## LOC100273354, plastoquinol--plastocyanin reductase in Zea mays [B4F9N4]

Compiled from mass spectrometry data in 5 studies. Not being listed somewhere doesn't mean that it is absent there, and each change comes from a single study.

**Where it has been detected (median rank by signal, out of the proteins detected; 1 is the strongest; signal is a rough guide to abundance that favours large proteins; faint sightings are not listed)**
* leaf (Zea mays with Bipolaris maydis): #17 of 680 (1 study)
* leaf: #100 of 1500 (3 studies, 44 to 550)

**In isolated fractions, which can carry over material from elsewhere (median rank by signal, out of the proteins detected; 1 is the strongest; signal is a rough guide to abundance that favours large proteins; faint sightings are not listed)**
* leaf, depleted of abundant proteins: #190 of 2100 (1 study)

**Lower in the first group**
* water stress vs well-watered [leaves of drought-tolerant popcorn inbred line L71 (Zea mays var. everta)]: 1.7× (n=3)
* PEG osmotic stress vs control in sensitive line [leaves of popcorn maize seedlings of the osmotic-sensitive inbred line 1877-3]: 6.3× (n=3)